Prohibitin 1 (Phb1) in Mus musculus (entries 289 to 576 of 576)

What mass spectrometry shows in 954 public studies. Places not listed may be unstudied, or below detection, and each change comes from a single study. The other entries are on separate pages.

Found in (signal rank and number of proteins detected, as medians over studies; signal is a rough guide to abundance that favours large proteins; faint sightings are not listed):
* splenic CD4+ T cells: #340 of 1700 (1 study)
* forebrain: #560 of 4700 (2 studies, 440 to 680)
* bone marrow inflammatory monocytes: #670 of 6700 (1 study)
* lung: #610 of 5400 (20 studies, middle half 390 to 690)
* liver endothelial cells: #530 of 4100 (1 study)
* monocytic MDSCs: #360 of 1900 (1 study)
* Paneth cells (Mus musculus with Salmonella enterica): #570 of 4600 (1 study)
* cortical astrocytes: #680 of 6500 (1 study)
* bone marrow neutrophils: #520 of 3700 (4 studies, 230 to 680)
* cortical projection neurons: #320 of 1400 (1 study)
* cortex: #500 of 3400 (4 studies, 320 to 740)
* skin: #450 of 2600 (4 studies, 52 to 620)
* pericytes: #620 of 5000 (1 study)
* ileum (Mus musculus with Schistosoma mansoni): #290 of 1100 (1 study)
* glomerular endothelial cells: #560 of 4000 (1 study)
* bone marrow monocytes: #570 of 4100 (1 study)
* embryo head: #780 of 7400 (1 study)
* heart endothelial cells: #260 of 820 (1 study)
* suprachiasmatic nucleus: #360 of 1500 (1 study)
* nucleus accumbens: #380 of 1700 (4 studies, 230 to 2400)
* prostate: #520 of 3100 (2 studies, 470 to 580)
* medial forebrain bundle: #360 of 1500 (1 study)
* ML-1 cells: #800 of 7000 (1 study)
* abscess interface (Mus musculus with Staphylococcus aureus): #450 of 2200 (1 study)
* embryonic heart ventricle: #210 of 500 (1 study)
* plantaris muscle: #170 of 300 (1 study)
* frontal cortex: #720 of 5400 (2 studies, 270 to 1200)
* thoracic aorta: #650 of 4400 (2 studies, 360 to 940)
* reticulocytes: #440 of 2000 (1 study)
* liver sinusoidal endothelial cells: #800 of 6500 (1 study)
* lung neutrophils: #630 of 4000 (2 studies, 320 to 940)
* ventral mesencephalon: #390 of 1500 (1 study)
* bone marrow-derived macrophages (Mus musculus with Mycobacterium avium): #470 of 2100 (1 study)
* sciatic nerve: #690 of 4500 (3 studies, 550 to 1100)
* colonic mucus: #410 of 1500 (1 study)
* skeletal muscle endothelial cells: #300 of 810 (1 study)
* periodontal ligament: #250 of 500 (1 study)
* round spermatids: #880 of 6100 (2 studies, 770 to 990)
* caudate putamen: #440 of 1500 (1 study)
* intestinal dendritic cells: #280 of 580 (1 study)
* rectus femoris muscle: #670 of 2700 (1 study)
* hepatocellular carcinoma tumor: #430 of 1100 (1 study)
* lacrimal gland: #500 of 1500 (1 study)
* bone marrow stromal cells: #380 of 800 (1 study)
* TtT/GF cells: #620 of 2000 (1 study)
* aortic arch: #620 of 1900 (2 studies, 490 to 740)
* superior mesenteric artery: #700 of 2400 (1 study)
* lens: #790 of 3100 (2 studies, 630 to 950)
* back skin dermis: #680 of 1900 (1 study)
* ear dermis: #700 of 2000 (1 study)
* forebrain excitatory neurons: #1100 of 4700 (1 study)
* synovial fluid cells: #890 of 3100 (1 study)
* kidney abscess (Mus musculus with Staphylococcus aureus): #730 of 2100 (1 study)
* dendritic cells: #380 of 560 (1 study)
* middle cerebral artery: #530 of 1100 (1 study)
* dorsal root ganglion macrophages: #700 of 1900 (1 study)
* trachea: #610 of 1300 (1 study)
* small mesenteric artery: #610 of 1100 (1 study)
* feces (microbial community with Mus musculus): #510 of 750 (1 study)
* lineage-negative bone marrow cells: #1200 of 4000 (1 study)
* cornea (Mus musculus with Homo sapiens): #580 of 830 (1 study)
* cone photoreceptors: #680 of 1100 (1 study)
* blood myeloid cells: #1600 of 6000 (1 study)
* cornea: #610 of 880 (1 study)
* saliva: #1100 of 2700 (1 study)
* midbrain: #1700 of 5100 (1 study)
* lens fiber cells: #1400 of 2300 (1 study)
* nucleus pulposus: #2300 of 4300 (1 study)
* hippocampal graft (Homo sapiens with Mus musculus): #4200 of 7600 (1 study)

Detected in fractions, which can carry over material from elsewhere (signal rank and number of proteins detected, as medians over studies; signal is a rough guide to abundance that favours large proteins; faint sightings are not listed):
* GT1-7 cells, mitochondria: #29 of 3400 (1 study)
* GT1-7 cells, light organelle pellet: #41 of 3500 (1 study)
* bone marrow, membranes: #72 of 8500 (1 study)
* brown adipocytes, mitochondria: #52 of 3200 (1 study)
* C2C12 cells, nucleus: #77 of 5800 (1 study)
* embryonic stem cells, nucleus: #83 of 6700 (1 study)
* intestinal organoids, mitochondria: #54 of 2700 (1 study)
* B16-F10 cells, protein aggregates: #55 of 1400 (1 study)
* spleen, integral membranes: #72 of 2200 (1 study)
* heart, membranes: #96 of 3800 (2 studies, 87 to 110)
* neocortex, polysomes: #75 of 2000 (1 study)
* hippocampus, P2 membrane fraction: #93 of 2900 (1 study)
* hippocampus, autophagic vesicles: #79 of 1800 (1 study)
* striatum, synaptosomes: #120 of 4300 (2 studies, 89 to 160)
* cerebellar neurons, axons: #68 of 1100 (1 study)
* splenic dendritic cells, intracellular compartment: #78 of 1500 (1 study)
* liver, membranes: #130 of 3500 (1 study)
* primary hepatocytes, insoluble fraction: #100 of 2200 (1 study)
* kidney tubular epithelial cells, mitochondria: #85 of 1400 (1 study)
* hepatic stellate cells, membranes: #140 of 3900 (1 study)
* prostate dorsolateral lobe, extracellular matrix: #81 of 1200 (1 study)
* stem cells, chromatin: #160 of 4300 (1 study)
* bone marrow-derived dendritic cells, phagosomes: #110 of 2300 (1 study)
* heart, amyloid fibrils: #42 of 310 (1 study)
* neocortex, 80S ribosomes: #120 of 2200 (1 study)
* brain, mitochondria: #120 of 2400 (3 studies, 57 to 130)
* brown adipose tissue, mitochondria: #81 of 1100 (7 studies, 53 to 110)
* liver, nuclear extract: #200 of 6500 (1 study)
* prefrontal cortex, synaptic membranes: #140 of 3100 (1 study)
* cerebral cortex, synaptic fraction: #100 of 1700 (1 study)
* striatum, synaptic mitochondria: #80 of 1000 (1 study)
* heart, integral membranes: #84 of 1100 (1 study)
* 4T1 cells, big extracellular vesicles: #65 of 620 (1 study)
* cerebral cortex, synaptic membranes: #89 of 1100 (1 study)
* cortical neurons, axons: #96 of 1100 (1 study)
* iKras PDAC cells, OOPS organic phase: #150 of 2600 (1 study)
* hippocampus, synaptosomes: #180 of 3900 (6 studies, 92 to 300)
* kidney, mitochondria: #98 of 1100 (2 studies, 89 to 110)
* liver, mitochondria: #110 of 1500 (8 studies, middle half 70 to 160)
* liver, cytoplasm: #240 of 6600 (1 study)
* hippocampus, synaptic membranes: #160 of 2900 (1 study)
* RAW264.7 cells, phagosomes: #160 of 2800 (1 study)
* mesothelial cells, membranes: #240 of 6000 (1 study)
* heart, mitochondria: #98 of 890 (15 studies, middle half 76 to 110)
* cerebral cortex, synaptosomes: #260 of 6400 (2 studies, 240 to 290)
* brain microvessels, microvascular fragments: #320 of 9100 (1 study)
* C2C12 cells, cytoplasm: #280 of 6900 (1 study)
* kidney, integral membranes: #140 of 1700 (1 study)
* striatum, synaptic membranes: #170 of 2700 (2 studies, 170 to 180)
* cortical neuron soma, soma: #260 of 5800 (1 study)
* frontal cortex, synaptosomes: #180 of 3000 (1 study)
* embryonic fibroblasts, membranes: #220 of 3700 (1 study)
* induced regulatory T cells, cell surface: #180 of 2400 (1 study)
* splenic dendritic cells, plasma membrane: #140 of 1400 (1 study)
* striatum synaptosomes, synaptosomes: #190 of 2500 (1 study)
* heart, decellularized extracellular matrix: #190 of 2600 (1 study)
* skeletal muscle, mitochondria: #90 of 580 (3 studies, 53 to 98)
* brain, synaptic vesicles: #230 of 3100 (1 study)
* brain, amyloid plaques: #100 of 610 (1 study)
* embryonic stem cells, acid-extracted histones: #69 of 260 (1 study)
* synaptosomes: #210 of 2300 (2 studies, 160 to 250)
* Neuro-2a cells, soluble fraction: #150 of 1300 (1 study)
* embryonic stem cells, ribosome pellet: #120 of 730 (1 study)
* intestine, integral membranes: #200 of 1900 (1 study)
* kidney, nuclear extract: #380 of 7200 (1 study)
* urinary bladder, integral membranes: #190 of 1800 (1 study)
* retina, membranes: #240 of 2600 (2 studies)
* cerebellum, synaptic membranes: #260 of 3000 (1 study)
* skeletal muscle, integral membranes: #160 of 1100 (1 study)
* small intestinal epithelial cells, membranes: #380 of 6400 (1 study)
* lung, integral membranes: #220 of 2200 (1 study)
* cerebral cortex, synaptoneurosomes: #350 of 5500 (2 studies, 170 to 520)
* brain, mitochondrial-derived vesicles: #89 of 330 (1 study)
* pancreas, soluble fraction: #320 of 4000 (1 study)
* cortical neuron neurites, neurites: #350 of 4500 (1 study)
* kidney, extracted fraction: #260 of 2300 (1 study)
* brain, synaptoneurosomes: #360 of 4300 (1 study)
* gastrocnemius muscle, soluble fraction: #370 of 4300 (1 study)
* macrophages, ribosomes: #210 of 1400 (1 study)
* brain and spinal cord, myelin: #390 of 4400 (1 study)
* inferior colliculus, synaptosome-enriched P2 fraction: #420 of 4700 (1 study)
* brain, myelin: #250 of 1600 (1 study)
* hippocampus, FACS-sorted mossy fiber synaptosomes: #300 of 2400 (1 study)
* lung, nuclear extract: #530 of 7400 (1 study)
* forebrain, integral membranes: #300 of 1900 (1 study)
* skeletal muscle, soluble fraction: #370 of 3100 (1 study)
* adipocytes, extracellular vesicles: #290 of 1800 (1 study)
* spinal cord, insoluble fraction: #430 of 3800 (1 study)
* brain, synaptosomes: #300 of 1800 (1 study)
* tail tendon, soluble fraction: #370 of 2600 (1 study)
* embryonic stem cells, ribosome-associated proteins: #200 of 730 (1 study)
* E0771 LM2 cells, plasma membrane: #440 of 3300 (1 study)
* brain, membranes: #490 of 3900 (3 studies, 260 to 520)
* embryonic fibroblasts, chromatin gradient fraction 2: #350 of 1900 (1 study)
* retina photoreceptor segments, photoreceptor segments: #440 of 3000 (1 study)
* embryonic stem cells, cytosol: #460 of 3300 (1 study)
* skeletal muscle, myofibrillar fraction: #270 of 1100 (1 study)
* embryonic stem cells, mitotic chromosomes: #460 of 3100 (1 study)
* lung, insoluble fraction: #370 of 2000 (1 study)
* skeletal muscle, insoluble fraction: #350 of 1800 (1 study)
* J774 macrophages, light membranes: #470 of 3100 (1 study)
* embryonic stem cells, nuclear extract: #490 of 3200 (2 studies, 190 to 790)
* sciatic nerve, myelin: #290 of 1000 (1 study)
* brain, extracellular vesicles: #460 of 2100 (1 study)
* pluripotent stem cells, chromatin: #750 of 5600 (1 study)
* embryonic fibroblasts, chromatin gradient fraction 4: #450 of 1900 (1 study)
* gonadal white adipocytes, culture medium: #920 of 6900 (1 study)
* bone marrow-derived macrophages, phagosomes: #520 of 2100 (1 study)
* primary myoblasts, cytoplasm: #730 of 3800 (1 study)
* cerebral cortex, cytosol: #1200 of 8200 (1 study)
* T-cell blasts, T-cell immunological synaptosomes: #770 of 3300 (1 study)
* heart left ventricle, soluble fraction: #840 of 3800 (1 study)
* brain endothelial cells, extracellular vesicles: #980 of 4900 (1 study)
* liver, extracellular matrix: #750 of 2800 (1 study)
* small intestinal epithelial cells, cytosol: #1200 of 4900 (1 study)
* epiblast stem cells, chromatin: #1100 of 4000 (1 study)

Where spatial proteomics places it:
* mitochondrion: cortical neurons, liver, E14TG2a cells, RAW264.7 cells

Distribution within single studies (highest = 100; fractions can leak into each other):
* left ventricle 100, right ventricle 88, left atrium 40, right atrium 33
* intestinal crypt (Paneth cell-enriched) 100, intestinal villus 84, intestinal smooth muscle 44
* kidney 100, lung 32, spleen 15, thymus 14
* BV-2 cells 100, cultured microglia 45, microglia 37
* liver 100, kidney 83, brain 51
* heart 100, liver 66, kidney 43, skeletal muscle 37, down to small intestine 8
* fractions of neural stem cells: nucleus 100, whole 61, cytosol 31
* fractions of 4T1 cells: blebbisomes 100, 2800 g pellet 79, motile vesicles 33, large extracellular vesicles 15, down to small extracellular vesicles 1

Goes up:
* aorta segments of adult male Apoe-/- mice; angiotensin II infusion vs saline: 1.8-fold (n=48)
* aorta segments of adult male Ldlr-/- mice; angiotensin II infusion vs saline: 1.6-fold (n=48)
* primary B cells from mouse lymph nodes; activated vs naive: 2.3-fold (n=3)
* B cells purified from lymph nodes of adult C57BL/6 mice; anti-IgM + anti-CD40 (40 h) vs naive: 1.6-fold (n=3)
* blastocysts from C57BL/6J female x PWK/PhJ male mice, cultured in vitro from 8-cell embryos vs full-grown oocytes of C57BL/6J female mice; blastocyst vs full-grown oocyte: 1.5-fold (n=2)
* mouse embryonic fibroblasts and early iPSC colonies during reprogramming with Yamanaka factors; CYLD-deficient vs wild-type, day 3 of reprogramming: 1.8-fold (n=3)
* mouse embryonic fibroblasts and early iPSC colonies during reprogramming with Yamanaka factors; CYLD-deficient vs wild-type, day 4 of reprogramming: 1.8-fold (n=3)
* mouse embryonic fibroblasts and early iPSC colonies during reprogramming with Yamanaka factors; day 3 vs day 0 of reprogramming, wild-type: 1.6-fold (n=3)
* mouse embryonic fibroblasts and early iPSC colonies during reprogramming with Yamanaka factors; day 3 vs day 0 of reprogramming, CYLD-deficient: 1.6-fold (n=3)
* gastrocnemius muscle of adult male mice; COX10 knockout vs wild type: 1.8-fold (n=3)
* ultrapure mitochondria isolated from hearts of 17-week-old mice; Ssbp1 knockout vs control: 1.5-fold (n=5)
* Percoll-purified mitochondria from hearts of mice; Mterf4 knockout vs control: 1.6-fold (n=4)
* hearts of C57BL/6J mice; Ant1 knockout vs wild type: 1.9-fold (n=3)
* mouse HL-1 cardiomyocyte cells; hypoxia (10% O2) 48 h vs normoxia: 1.6-fold (n=3)
* kidney of C57BL/6J mice; 4 weeks vs 1 week of age: 1.7-fold (n=10)
* liver of male C57BL/6 mice; NPLC0393 vs no NPLC0393, both with CCl4: 1.7-fold (n=3)
* liver tissue of adult male C57BL/6N mice on a high-fat diet; IMT vs vehicle, both on a high-fat diet: 1.6-fold (n=3)
* ultrapure mitochondria isolated from liver of adult male C57BL/6N mice on a chow diet; IMT vs vehicle, both on a chow diet: 1.5-fold (n=3)
* ultrapure mitochondria isolated from liver of adult male C57BL/6N mice on a high-fat diet; IMT vs vehicle, both on a high-fat diet: 1.7-fold (n=3)
* liver of female Lal-/- (lysosomal acid lipase-deficient) mice; lanifibranor (30 mg/kg, 21 days) vs vehicle: 1.8-fold (n=4)
* liver of mice; liver-specific Lonp1 knockout vs wild type: 1.6-fold (n=3)
* naive CD4+ T cells purified from spleens of mice; 24 h activation with anti-CD3/CD28 vs resting, young mice: 1.5-fold (n=3)
* primary hepatocytes isolated from liver of adult male C57BL/6NTac mice and 2D-cultured vs liver of adult male C57BL/6NTac mice; 24 h 2D culture of primary hepatocytes vs whole liver: 4.1-fold (n=8)
* YFP-high sorted Purkinje neurons of mice; Mfn2 knockout vs control, at 8 weeks: 1.8-fold (n=3)
* subcutaneous white adipose tissue of male C57BL/6J mice; cold (5 °C) vs thermoneutral (30 °C), 3 weeks: 2.6-fold (n=5)
* white adipose tissue of mice; 5% protein vs 20% protein diet, both high-carbohydrate, wild type: 1.7-fold (n=4)

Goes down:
* conditioned medium of lethally irradiated mouse 3T3-J2 fibroblast feeder cells; low-quality vs standard-quality feeder layer, medium at 6 h: quantified only in SQ 6 h (n=3)
* conditioned medium of lethally irradiated mouse 3T3-J2 fibroblast feeder cells; low-quality vs standard-quality feeder layer, medium at 16 h: 2.3-fold (n=3)
* 3T3-L1 adipocytes differentiated in culture; Lactobacillus reuteri lysate vs untreated, day 8 of differentiation: 1.5-fold (n=4)
* blood serum of adult male C57BL/6JCrl mice; adenine-induced chronic kidney disease vs control diet, both vehicle-treated: quantified only in control vehicle (n=5)
* EpCAM+ colonic epithelial cells sorted from distal colon of C57BL/6 mice; wild-type C. rodentium-attached cells (6 dpi) vs uninfected: 1.4-fold (n=3)
* in vitro activated cytotoxic T lymphocytes from mouse, maintained in IL-2; Usp30 knockout vs wild type, IL-2 maintained: 4.7-fold (n=4)
* in vitro activated cytotoxic T lymphocytes from mouse, maintained in IL-2; Usp30 knockout vs wild type, both restimulated with anti-CD3 for 4.5 h: 4-fold (n=4)
* in vitro activated cytotoxic T lymphocytes from mouse, maintained in IL-2; Usp30 knockout vs wild type, both restimulated with anti-CD3 for 4.5 h plus cycloheximide: 5-fold (n=4)
* ribosome-associated proteins enriched by RAPIDASH from mouse E14 embryonic stem cells vs ribosome-containing sucrose cushion pellet from mouse E14 embryonic stem cells; RAPIDASH eluate vs sucrose cushion pellet: 2.4-fold (n=3)
* mouse EPP2 pancreatic cancer cells with doxycycline-induced Cas9; Elp3 knockout vs control, both DMSO: 1.5-fold (n=5)
* mouse EPP2 pancreatic cancer cells with doxycycline-induced Cas9; 50 nM rapamycin (40 h) vs DMSO in Ctu1 knockout cells: 1.5-fold (n=5)
* heart tissue of mice; heterozygous Chchd10 mutant knock-in vs wild type: 1.6-fold (n=4)
* hearts of mice; AAV wild-type Rbm20 vs PBS, in wild-type mice: 1.3-fold (n=4)
* hearts of mice; Rbm20-R636Q homozygous (DCM) vs wild type, both given PBS: 1.3-fold (n=4)
* NP-40 soluble fraction of left ventricles of 14-17 week old mice; Rbm20 P635L knock-in vs wild type: 1.4-fold (n=6)
* NP-40 soluble fraction of left ventricles of 14-17 week old mice; Rbm20 R636Q knock-in vs wild type: 1.3-fold (n=6)
* inguinal white adipose tissue of adult male C57BL/6J mice; high-fat diet-induced obesity vs chow-fed control: 1.5-fold (n=5)
* kidney of adult mice; unilateral ureteral obstruction vs sham operation: 2.6-fold (n=5)
* liver of BALB/c nude mice; SEKI melanoma xenograft cachexia vs tumour-free controls, females: 1.3-fold (n=2)
* liver of male C57BL/6 mice; CCl4 vs olive oil control: 1.4-fold (n=3)
* livers of adult female mice after 24 h fasting; hepatocyte Tsc1 knockout with RagA GTP vs wild type: 1.5-fold (n=4)
* peptidisc membrane protein library from liver of mice; high-fat diet with ethanol in drinking water vs untreated: 2.1-fold (n=3)
* cytoplasmic fraction of livers from 3-month-old C57BL/6 mice; hepatocyte-specific Atg7 knockout vs control: 1.7-fold
* cytoplasmic fraction of livers from 3-month-old C57BL/6 mice; hepatocyte Atg7 knockout with p62 S351A vs control: 1.6-fold
* oocyte-like cells (mini-oocytes) induced in culture from mouse embryonic stem cells vs fully grown oocytes collected from ovaries of mice; 4F mini-oocytes (day 21) vs in vivo fully grown oocytes: 1.6-fold (n=3)
* oocyte-like cells (mini-oocytes) induced in culture from mouse embryonic stem cells vs fully grown oocytes collected from ovaries of mice; 8F mini-oocytes (day 21) vs in vivo fully grown oocytes: 1.5-fold (n=3)
* microvesicles isolated from culture medium of mouse RAW 264.7 macrophages; Mycobacterium abscessus infection vs uninfected: 1.8-fold (n=3)
* right ventricle of mice; Pkp2 conditional knockout vs control: 1.4-fold (n=5)
* right ventricle of adult mice; chronic hypoxia vs standard chow diet (normoxia): 1.6-fold (n=4)

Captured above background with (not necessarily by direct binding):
* streptavidin pull-downs of V5-FZD4-BioID from mouse bEnd.3 brain endothelial cells vs streptavidin pull-downs of GFP-BioID from mouse bEnd.3 brain endothelial cells; FZD4-BioID pull-down vs GFP-BioID pull-down: quantified only in FZD4 bait (n=2)
* BiCAP GFP-trap pull-downs of FAM134B1-Venus fragment complexes from C2C12 myotubes; FAM134B1/FAM134B2 complex pull-down vs uninduced control: 2.3-fold (n=4)
* Strep-Tactin pull-downs from short-term expanded OT-I CD8+ T cells of mice; CD3ζ-OST pull-down vs untagged control, both stimulated with N4 for 30 s: 2.6-fold (n=3)
* anti-HDAC6 pull-downs from mouse fibroblast cells; HDAC6 pull-down in wild-type vs HDAC6 knockout cells, both treated with cytochalasin D: 3.2-fold (n=3)
* acyl-biotin exchange pull-downs from immortalized mouse bone marrow-derived macrophages; hydroxylamine-treated vs no-hydroxylamine control, LPS-stimulated cells: 2.8-fold (n=3)
* anti-HA pull-downs from mouse N2a cells stably expressing HA-FLAG-tagged proteins; HA-FLAG-CCNF pull-down vs HA-FLAG-TBC1D7 pull-down: 7-fold (n=3)
* sciatic nerve axoplasm of mice, pulled down with biotinylated RNA; B2 SINE 5' fragment RNA pull-down vs biotin-only pull-down: 2.8-fold (n=3)
* sciatic nerve axoplasm of mice, pulled down with biotinylated RNA; B2 SINE 3' fragment RNA pull-down vs biotin-only pull-down: 2.5-fold (n=3)

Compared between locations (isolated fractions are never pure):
* Mus musculus 4T1 cells; big EVs vs small EVs: quantified only in big EVs (n=3)
* extracellular vesicles from mouse 4T1 breast cancer cells; MoVes vs small EVs: 87-fold higher (n=3)
* extracellular vesicles from mouse 4T1 breast cancer cells; MoVes vs large EVs: 1.8-fold higher (n=3)
* Mus musculus; heart vs skeletal muscle: 1.8-fold higher (n=4)
* laser-capture microdissected regions of mouse small intestine; crypt region (Paneth cell-enriched) vs smooth muscle: 2.3-fold higher (n=3)
* Mus musculus mitochondria; kidney vs liver: 1.6-fold lower (n=5)
* Mus musculus; kidney vs brain: 1.7-fold higher (n=2)
* Mus musculus; kidney vs brain: 1.6-fold higher (n=2)
* Mus musculus nuclear extract; kidney vs liver, ZT4: 2.2-fold lower (n=3)
* Mus musculus nuclear extract; kidney vs liver, ZT10: 1.7-fold lower (n=3)
* heart tissue of mice; left atrium vs left ventricle: 2.5-fold lower (n=3)
* Mus musculus; liver vs brain: 1.6-fold higher (n=2)
* Mus musculus; liver vs brain: 1.9-fold higher (n=2)
* Mus musculus; lung vs kidney: 3.5-fold lower (n=3)
* Mus musculus membranes; lung vs liver: 2.2-fold lower (n=3)
* Mus musculus nuclear extract; lung vs liver, ZT7: 1.9-fold higher (n=3)
* Mus musculus nuclear extract; lung vs liver, ZT10: 3.2-fold lower (n=3)
* mouse neural stem cells; nucleus vs whole cell input: 1.6-fold higher (n=4)
* mouse neural stem cells; nucleus vs cytosol: 3-fold higher (n=4)
* Mus musculus; pDC vs cDC2: 1.6-fold higher (n=4)
* Mus musculus; preCFU-E vs preMegE, both wild type: 1.7-fold higher (n=3)
* Mus musculus; outer nuclear layer vs photoreceptor segments, in control mice: 10-fold lower (n=6)
* heart tissue of mice; right atrium vs right ventricle: 2.6-fold lower (n=3)
* Mus musculus; epithelial cell-enriched fraction vs whole jejunum tissue: 2.3-fold higher (n=9)
* Mus musculus T-cell blasts; TIS vs parental cell lysate: 2.6-fold lower (n=3)
* Mus musculus T-cell blasts; exosomes vs parental cell lysate: 2.6-fold lower (n=3)
* Mus musculus T-cell blasts; TIS vs parental cell lysate: 1.8-fold lower (n=3)
* Mus musculus T-cell blasts; exosomes vs parental cell lysate: 5.7-fold lower (n=3)

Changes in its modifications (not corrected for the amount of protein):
* S151 phosphorylation (P67778): mouse 3T3-L1 adipocytes differentiated in culture; dexamethasone vs untreated, both unstimulated: 1.8-fold higher (n=4)
* S151 phosphorylation (P67778): liver of mice; long-acting glucagon analogue vs vehicle, chow diet: 2.7-fold higher (n=4)
* Y107 phosphotyrosine (P67778): mouse NMuMG mammary epithelial cells stably expressing the indicated construct; Fgfr2 lacking exon 18 vs full-length Fgfr2: 2-fold lower (n=3)